**Holocarboxylase synthetase (HLCS), Sus scrofa [A0A287A463]**

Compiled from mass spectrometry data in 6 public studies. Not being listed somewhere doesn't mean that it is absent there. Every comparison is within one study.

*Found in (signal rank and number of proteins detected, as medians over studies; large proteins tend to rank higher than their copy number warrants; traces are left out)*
  pituitary gland: rank 1200 of 6400 (1 study)
  caudate nucleus: rank 2300 of 5100 (1 study)
  cerebral cortex: rank 2400 of 4600 (1 study)
  endometrium: rank 3200 of 5100 (1 study)
  longissimus dorsi muscle: rank 3200 of 5100 (1 study)
  pancreas: rank 4300 of 6500 (2 studies, 4100 to 4500)